**phzG1 (Probable pyridoxamine 5'-phosphate oxidase), Pseudomonas aeruginosa**

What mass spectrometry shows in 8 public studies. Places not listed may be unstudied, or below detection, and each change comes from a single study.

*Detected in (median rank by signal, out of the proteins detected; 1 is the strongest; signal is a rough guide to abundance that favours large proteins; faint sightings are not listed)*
* cultured cells: no. 370 of 2800 (7 studies, 120 to 1400)
* pellicle biofilm: no. 480 of 1800 (1 study)
* cultured cells (Pseudomonas aeruginosa with Pseudomonas phage phiKZ): no. 1500 of 2700 (1 study)

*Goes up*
* hydrogen peroxide (2 h) vs untreated 2 h control, in Pseudomonas aeruginosa clinical isolate LESB58 grown in cation-adjusted Mueller-Hinton broth: 3.3× (n=4)

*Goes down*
* carbenicillin (4 h) vs untreated 4 h control, in Pseudomonas aeruginosa clinical isolate LESB58 grown in cation-adjusted Mueller-Hinton broth: 5.1× (n=4)
* oxaborole-resistant mutant 5 vs wild type, in Pseudomonas aeruginosa cultured in LB medium to early stationary phase: 1.6× (n=4)
* oxaborole-resistant mutant 7 vs wild type, in Pseudomonas aeruginosa cultured in LB medium to early stationary phase: 2.1× (n=4)
* oxaborole-resistant mutant 10 vs wild type, in Pseudomonas aeruginosa cultured in LB medium to early stationary phase: 3× (n=4)
* oxaborole-resistant mutant 11 vs wild type, in Pseudomonas aeruginosa cultured in LB medium to early stationary phase: 10× (n=4)
* 10 µM D3 vs DMSO, in Pseudomonas aeruginosa PAO1 cells: 1.9× (n=4)

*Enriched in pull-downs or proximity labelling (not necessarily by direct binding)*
* 10 µM D3 probe enrichment vs DMSO, in streptavidin enrichments of D3 probe-labelled proteins from Pseudomonas aeruginosa PAO1 cells: 2.9× (n=4)